# YAP7 AP-1-like transcription factor YAP7, Saccharomyces cerevisiae [Q08182]

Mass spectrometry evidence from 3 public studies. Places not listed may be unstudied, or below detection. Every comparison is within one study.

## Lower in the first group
chromatin fraction of alpha-factor G1-arrested Saccharomyces cerevisiae cells | Zeocin vs untreated, in wild-type cells | 1.6x (n=3)
Saccharomyces cerevisiae BY4741 cells | 2 h glycerol at 37°C vs glucose, wild type | quantified only in WT glucose (n=4)

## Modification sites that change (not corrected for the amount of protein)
S112 and/or S119 phosphorylation (Q08182): Saccharomyces cerevisiae wild-type cells grown in synthetic dextrose complete medium | nitrogen starvation vs exponential growth, wild type | 2.9x lower (n=6)
S35 phosphorylation (Q08182): Saccharomyces cerevisiae wild-type cells grown in synthetic dextrose complete medium | nitrogen starvation vs exponential growth, wild type | 2.9x lower (n=6)